== PF3D7_1034400 (Succinate dehydrogenase [ubiquinone] flavoprotein subunit, mitochondrial) in Plasmodium falciparum ==

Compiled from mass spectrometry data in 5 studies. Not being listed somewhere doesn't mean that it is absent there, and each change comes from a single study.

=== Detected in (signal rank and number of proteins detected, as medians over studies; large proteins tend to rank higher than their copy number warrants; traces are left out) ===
* gametocytes: no. 760 of 4300 (1 study)
* stage V gametocytes: no. 660 of 2300 (1 study)
* cultured cells: no. 1300 of 3800 (2 studies)
* asexual blood stage (Plasmodium falciparum with Homo sapiens): no. 2000 of 5900 (1 study)
* cultured cells (Plasmodium falciparum with Homo sapiens): no. 1400 of 2500 (1 study)